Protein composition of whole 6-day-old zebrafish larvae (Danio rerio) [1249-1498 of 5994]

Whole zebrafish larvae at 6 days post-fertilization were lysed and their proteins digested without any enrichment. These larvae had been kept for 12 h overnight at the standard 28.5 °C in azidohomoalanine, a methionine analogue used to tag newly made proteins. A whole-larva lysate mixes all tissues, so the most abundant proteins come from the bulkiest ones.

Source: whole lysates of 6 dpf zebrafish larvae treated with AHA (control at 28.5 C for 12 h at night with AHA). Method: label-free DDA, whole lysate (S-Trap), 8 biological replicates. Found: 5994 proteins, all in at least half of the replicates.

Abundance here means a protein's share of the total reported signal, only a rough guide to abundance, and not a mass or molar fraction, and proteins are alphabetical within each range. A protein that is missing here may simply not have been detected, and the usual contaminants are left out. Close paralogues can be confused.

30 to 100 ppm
• A0A2R8QG16 Elongin-C
• aass Lysine ketoglutarate reductase
• adkb Adenosine kinase
• adssl Adenylosuccinate synthetase
• aglb 4-alpha-glucanotransferase
• agxt2 Alanine--glyoxylate aminotransferase 2
• aimp1a Aminoacyl tRNA synthetase complex-interacting multifunctional protein 1a
• aldh5a1 Succinate-semialdehyde dehydrogenase
• amy3 Alpha-amylase
• ank2b Ankyrin 2b, neuronal
• anxa6 Annexin
• ap1g1 AP-1 complex subunit gamma
• apoa4b.1 Apolipoprotein A-IV b, tandem duplicate 1
• apod Apolipoprotein D
• ass1 Argininosuccinate synthase
• atox1 Antioxidant 1 copper chaperone
• atp1a3b Sodium/potassium-transporting ATPase subunit alpha
• atp1b1b Sodium/potassium-transporting ATPase subunit beta
• atp5j ATP synthase-coupling factor 6, mitochondrial
• bla FRAS1-related extracellular matrix 2a
• btf3l4 Transcription factor BTF3
• capg Macrophage-capping protein
• capn2b Calpain 2, (m/II) large subunit b
• cavin1a Caveolae-associated protein 1a
• cb245 Plastin-2
• cb536 Calpain, small subunit 1 b
• cb842 Delta-1-pyrroline-5-carboxylate synthase
• cb945 Non-specific serine/threonine protein kinase
• cbx3 Chromobox homolog 3a (HP1 gamma homolog, Drosophila)
• CH211-129M12.3 Insulin-degrading enzyme
• CHUNP6882 Small nuclear ribonucleoprotein Sm D1
• ckap4 Cytoskeleton-associated protein 4
• cnn2 Calponin
• col22a1 Collagen, type XXII, alpha 1
• coro1b Coronin
• Cox5a2 Cytochrome c oxidase polypeptide Va
• cox5ba Cytochrome c oxidase polypeptide Vb
• cox7a2a Cytochrome c oxidase subunit 7A2a
• cpt1ab Carnitine O-palmitoyltransferase
• cpt2 Carnitine O-palmitoyltransferase 2, mitochondrial
• crtl1 Hyaluronan and proteoglycan link protein 1a
• csnk2b Casein kinase II subunit beta
• ctnnd1 Catenin (cadherin-associated protein), delta 1
• cttn Cortactin
• dbn1 Drebrin 1
• ddi2 Protein DDI1 homolog 2
• ddx17 Si:dkey-156n14.5
• ddx19 RNA helicase
• ddx61 RNA helicase
• dhrs12 Dehydrogenase/reductase (SDR family) member 12
• DM-GRASP CD166 antigen homolog A
• dmgdh Dimethylglycine dehydrogenase
• dmxl2 Dmx-like 2
• dnase1l4.1 Deoxyribonuclease 1-like 4, tandem duplicate 1
• dye Nuclear pore complex protein Nup93
• E7F0F1 Beaded filament structural protein 1
• eif2s2 Eukaryotic translation initiation factor 2, subunit 2 beta
• eif3g Eukaryotic translation initiation factor 3 subunit G
• eif4bb Eukaryotic translation initiation factor 4Bb
• eif5a Eukaryotic translation initiation factor 5A-1
• emc1 ER membrane protein complex subunit 1
• eml2 EMAP-like 2
• epb41a
• erlin1 Erlin-1
• ezr Ezrin
• ezrl Ezrin a
• fa02e02 X-prolyl aminopeptidase (aminopeptidase P) 1, soluble
• fa18b03 Spermidine synthase
• fa20c12 Bri3-binding protein
• fa55b10 Sorting nexin
• fb60h05 Fgg protein
• fbp2 Fructose-bisphosphatase
• fc44c01 Acyl-CoA dehydrogenase short chain
• fj59a01 Domain E
• fj81h04 Sulfide quinone oxidoreductase
• fk56e06 Guanine nucleotide-binding protein (G protein), alpha transducing activity polypeptide 1
• fkbp2 Peptidylprolyl isomerase
• fmodb Fibromodulin
• GAD67 Glutamate decarboxylase 1b
• gamt Guanidinoacetate N-methyltransferase
• gcdhb Glutaryl-CoA dehydrogenase b
• glud1a Glutamate dehydrogenase (NAD(P)(+))
• gpd1l Glycerol-3-phosphate dehydrogenase 1-like protein
• gpm6aa Glycoprotein M6Aa
• gpx4b Glutathione peroxidase
• grk7a Rhodopsin kinase grk7a
• gsto2 Glutathione-dependent dehydroascorbate reductase
• gstt1b Glutathione transferase
• h3f3a Histone H3.3
• hebp2 Heme-binding protein 2
• hnrnpul1 Heterogeneous nuclear ribonucleoprotein U-like 1
• hsd17b12a Very-long-chain 3-oxoacyl-CoA reductase-A
• hspa4l Heat shock protein 4, like
• id:ibd1344 Hypoxanthine phosphoribosyltransferase
• id:ibd2026 Cbx5 protein
• id:ibd2520 Anion exchange protein
• igfn1.1 Immunoglobulin-like and fibronectin type III domain-containing 1, tandem duplicate 1
• ik:tdsubc_2a8 UDP-glucose 6-dehydrogenase
• im:6897724 L-fuconate dehydratase
• im:6912315 N-terminal EF-hand calcium-binding protein 2
• im:7139045 Protein kinase C
• kif5bb Kinesin-like protein
• klhl31 Kelch-like protein 31
• klhl41b Kelch-like protein 41b
• LAP2 Thymopoietin a
• lars1b Leucyl-tRNA synthetase
• lgals3a Galectin
• LOC100329813 Uncharacterized protein
• LOC103021519 Slow-specific troponin C
• LOC107583770 Novel protein similar to vertebrate Ras family
• LOC107694936 Novel protein similar to vertebrate nuclear transport factor 2 (NUTF2)
• LOC107721416 ADP ribosylation factor-like GTPase 3, like 1
• LOC115824986 40S ribosomal protein S27
• LOC557217 6.8 kDa mitochondrial proteolipid-like
• map4k4 Mitogen-activated protein kinase kinase kinase kinase 4
• mbpa Myelin basic protein
• mcu Calcium uniporter protein, mitochondrial
• mip1 Aquaporin-0a
• mpc2b Mitochondrial pyruvate carrier
• mpp6 Membrane protein, palmitoylated 6b (MAGUK p55 subfamily member 6)
• myl9l Myosin, light chain 12, genome duplicate 1
• myo1b Myosin IB
• nccrp1 F-box only protein 50
• ndufs7 Complex I-20kD
• nme2l Nucleoside diphosphate kinase
• nomo Nodal modulator
• npm1a Nucleophosmin
• npm1b Nucleophosmin
• nudt21 Cleavage and polyadenylation specificity factor subunit 5
• nup205 Nucleoporin 205
• nup210 Nucleoporin 210
• ocma Parvalbumin 8
• opa1 Dynamin-like 120 kDa protein, form S1
• opn1mw1 Green-sensitive opsin-1
• pafah1b1a Lissencephaly-1 homolog A
• papss2a 3'-phosphoadenosine-5'-phosphosulfate synthase
• pcbd 4a-hydroxytetrahydrobiopterin dehydratase
• PCBP2 Pcbp2 protein
• pdlim1 PDZ and LIM domain 1 (elfin)
• pepd Peptidase D
• pfkm ATP-dependent 6-phosphofructokinase
• pin1 Peptidyl-prolyl cis-trans isomerase
• pitpnab Phosphatidylinositol transfer protein, alpha b
• pkp3 Plakophilin 3a
• plcd1b Phosphoinositide phospholipase C
• polr2a DNA-directed RNA polymerase subunit
• ppp3ccb Serine/threonine-protein phosphatase
• prdx4 Peroxiredoxin 4
• prkar1aa cAMP-dependent protein kinase type I-alpha regulatory subunit
• prpf39 Pre-mRNA-processing factor 39
• psmd4 26S proteasome non-ATPase regulatory subunit 4
• psme3 Proteasome activator subunit 3
• rab14l Ras-related protein Rab-14
• rab27b Small monomeric GTPase
• rad21a Double-strand-break repair protein rad21 homolog A
• rbm4.1 RNA-binding protein 4.1
• reep5 Receptor expression-enhancing protein 5
• rtcb RNA-splicing ligase RtcB homolog
• safb Scaffold attachment factor B
• sagb S-antigen
• sar1a Secretion-associated, Ras-related GTPase 1Ab
• sec22l1b Sec22bb protein
• sept8a Septin
• serpina10a Serpin peptidase inhibitor, clade A (alpha-1 antiproteinase, antitrypsin), member 10a
• serpinb14 Serpin peptidase inhibitor, clade B (ovalbumin), member 14
• sfrs5b Serine and arginine-rich-splicing factor 5b
• si:by173d22.2 Sciellin
• si:ch211-129c21.6 AP-3 complex subunit delta
• si:ch211-12e1.4 AFG3-like AAA ATPase 2
• si:ch211-237l4.2 Actinodin3
• si:ch211-251k4.1 Calcium channel, voltage-dependent, alpha 2/delta subunit 1a
• si:ch211-255d18.4 Ras-related protein Rab-3
• si:ch211-266g18.10 Triadin
• si:ch211-89f22.2 Qdpra protein
• si:ch73-18b11.1
• si:ch73-233a22.2 UTP--glucose-1-phosphate uridylyltransferase
• si:ch73-366l1.5 FILIA-N KH-like domain-containing protein
• si:dkey-110c1.4 Eukaryotic translation elongation factor 2a, tandem duplicate 2
• si:dkey-177p2.11 Serpin peptidase inhibitor, clade B (Ovalbumin), member 1
• si:dkey-9l5.2 5-oxoprolinase, ATP-hydrolysing
• slc25a1b Tricarboxylate transport protein B, mitochondrial
• slc2a3a Solute carrier family 2 member 3a
• slc6a11b Transporter
• smarca4 Brahma protein-like protein 1
• smek1 Serine/threonine-protein phosphatase 4 regulatory subunit 3
• smu1a SMU1 DNA replication regulator and spliceosomal factor a
• snap25b Synaptosomal-associated protein
• snrpe Small nuclear ribonucleoprotein E
• snta1 Uncharacterized protein
• snx12 Sorting nexin 12
• srsf7a Serine and arginine-rich-splicing factor 7a
• ssr4 Signal sequence receptor subunit delta
• ssrp1a FACT complex subunit SSRP1
• stoml3b Stomatin (EPB72)-like 3b
• sub1 Activated RNA polymerase II transcriptional coactivator p15
• sympk Symplekin
• syn1 Synapsin IIa
• tagln3 Transgelin-3
• tgm1l4 Transglutaminase 1-like 4
• thbs1b Thrombospondin 1b
• tjp1a Tight junction protein 1a
• TLP19 Thioredoxin domain-containing protein 12
• tnxba Tenascin XBa
• tpp2 Tripeptidyl-peptidase 2
• tubb2 Tubulin beta chain
• txndc4 Endoplasmic reticulum protein 44
• u2af1 U2 small nuclear RNA auxiliary factor 1
• uba5 UFM1-activating enzyme
• uchl5 Ubiquitin carboxyl-terminal hydrolase
• unc45b Protein unc-45 homolog B
• uqcr10 Ubiquinol-cytochrome c reductase, complex III subunit X
• USMG5 ATP synthase membrane subunit DAPIT
• wu:fa22f12 Cleavage and polyadenylation specificity factor subunit 6
• wu:fa55g03 Programmed cell death protein 4
• wu:fa99c02 Cleavage stimulation factor, 3' pre-RNA, subunit 3
• wu:fb34f09 Peptidylprolyl isomerase
• wu:fb53c07 Splicing factor 3b, subunit 2
• wu:fb62f06 Angiotensin 1-10
• wu:fb77f12 Non-specific serine/threonine protein kinase
• wu:fb81b10 AU RNA-binding protein/enoyl-CoA hydratase
• wu:fb92d04 Myristoylated alanine-rich protein kinase C substrate b
• wu:fc27f12 High mobility group AT-hook 2
• yes1 Tyrosine-protein kinase yes
• zgc:101071 Acyl-CoA synthetase long chain family member 1b
• zgc:101571 BUB3 mitotic checkpoint protein
• zgc:110211 cAMP-responsive element-binding protein 1b
• zgc:111955 Complex I-15 kDa
• zgc:112053 NADH dehydrogenase [ubiquinone] 1 alpha subcomplex subunit 12
• zgc:123352 GrpE protein homolog
• zgc:136406 Nebulin-related-anchoring protein
• zgc:153612 Heat shock protein 12A
• zgc:171772 60S ribosomal protein L37a
• zgc:55287 Double-stranded RNA-binding protein Staufen homolog 2
• zgc:55622 Copine III
• zgc:55702 OMPdecase
• zgc:55853 CDC5 cell division cycle 5-like (S. pombe)
• zgc:63523 Paralemmin 1b
• zgc:65842 59 kDa serine/threonine-protein kinase
• zgc:65844 Methanethiol oxidase
• zgc:65951 UV excision repair protein RAD23
• zgc:73056 2-phospho-D-glycerate hydro-lyase
• zgc:73138 Elongation factor 1-alpha
• zgc:73139 NADH dehydrogenase [ubiquinone] 1 alpha subcomplex subunit 8
• zgc:73198 NADH dehydrogenase [ubiquinone] flavoprotein 2, mitochondrial
• zgc:77449 Serine and arginine-rich-splicing factor 9
• zgc:91952 Microtubule-associated protein, RP/EB family, member 3b
• zgc:92380 Zgc:92380
• zgc:92641 Guanine nucleotide binding protein (G protein), beta polypeptide 3, like
• zgc:92850 Complex I-B14.5a
• znf346 Zinc finger protein 346